Pip4k2b (Phosphatidylinositol 5-phosphate 4-kinase type-2 beta), Rattus norvegicus

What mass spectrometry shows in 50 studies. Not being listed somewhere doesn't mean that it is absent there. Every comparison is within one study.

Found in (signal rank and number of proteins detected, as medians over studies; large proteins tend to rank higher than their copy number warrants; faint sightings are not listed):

  medial amygdala — #650 of 4500 (1 study)
  nucleus accumbens — #860 of 5900 (2 studies, 500 to 1200)
  cortical neurons — #650 of 3300 (2 studies, 410 to 900)
  hippocampus — #780 of 4200 (10 studies, middle half 720 to 930)
  visual cortex — #550 of 1900 (1 study)
  medial prefrontal cortex — #840 of 4500 (1 study)
  frontal cortex — #980 of 5800 (2 studies, 560 to 1400)
  cerebellum molecular layer — #930 of 5100 (1 study)
  neurointermediate lobe of pituitary — #1300 of 7400 (2 studies, 970 to 1700)
  cerebellar white matter — #1200 of 4900 (1 study)
  brain — #1100 of 3200 (7 studies, 510 to 2000)
  cerebral cortex — #1200 of 3900 (1 study)
  neocortex — #1300 of 3300 (1 study)
  plantaris muscle — #770 of 1100 (1 study)
  spinal dorsal horn — #950 of 1700 (1 study)
  NR8383 cells — #2100 of 6000 (1 study)
  spinal cord — #2000 of 5500 (4 studies, 990 to 3100)
  PC12 cells — #1300 of 1900 (1 study)
  cultured neuronal cells — #2600 of 6300 (1 study)
  lateral septum — #2100 of 3800 (1 study)
  left ventricle — #2600 of 5400 (1 study)
  left atrium — #2700 of 5600 (1 study)
  right atrium — #2800 of 5700 (1 study)
  INS-1E cells — #3800 of 10000 (1 study)
  right ventricle — #2800 of 5300 (1 study)
  heart — #2900 of 5500 (4 studies, 2800 to 3200)
  liver — #3300 of 5900 (2 studies, 3100 to 3600)
  cardiomyocytes — #3300 of 5500 (1 study)
  bone marrow mesenchymal stromal cells — #4800 of 7300 (1 study)

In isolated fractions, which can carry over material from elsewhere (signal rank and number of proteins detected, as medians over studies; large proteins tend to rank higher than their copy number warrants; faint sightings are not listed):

  frontal cortex, synaptosomes — #660 of 6700 (1 study)
  hippocampus, synaptoneurosomes — #510 of 3800 (1 study)
  brain, synaptic vesicles — #700 of 3200 (1 study)
  INS-1E cells, cytoplasm — #1700 of 6800 (1 study)

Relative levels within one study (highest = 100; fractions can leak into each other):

  fractions of INS-1E cells: cytoplasm 100, whole 32, nucleus 17, membranes 13

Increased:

  membrane-enriched fraction of rat L6 myoblast cell line differentiated into myotubes; 3 days of differentiation vs undifferentiated myoblasts: 1.5× (n=3)
  membrane-enriched fraction of rat L6 myoblast cell line differentiated into myotubes; 7-day myotubes vs undifferentiated myoblasts: 2.2× (n=3)

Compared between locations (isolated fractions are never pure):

  Rattus norvegicus INS-1E cells; cytoplasm vs total lysate: 2.3× higher (n=3)
  Rattus norvegicus INS-1E cells; membrane fraction vs total lysate: 3× lower (n=3)
  Rattus norvegicus INS-1E cells; nucleus vs total lysate: 1.9× lower (n=3)
  Rattus norvegicus; liver vs brain: 23× lower (n=8, technical repeats)